Title: infB, Translation initiation factor IF-2, Mycobacterium tuberculosis

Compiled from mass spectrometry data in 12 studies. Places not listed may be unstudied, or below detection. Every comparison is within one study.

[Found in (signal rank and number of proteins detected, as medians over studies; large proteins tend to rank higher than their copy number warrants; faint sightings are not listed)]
* cultured cells	rank 170 of 2000 (11 studies, middle half 120 to 280)

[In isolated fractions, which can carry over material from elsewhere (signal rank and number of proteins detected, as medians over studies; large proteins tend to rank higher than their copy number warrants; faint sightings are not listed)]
* cultured cells, inner membrane domain	rank 48 of 570 (1 study)

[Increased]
* Mycobacterium tuberculosis H37Rv cultures in Sauton's medium; zinc-limited vs zinc-replete medium: 2.7-fold (n=3)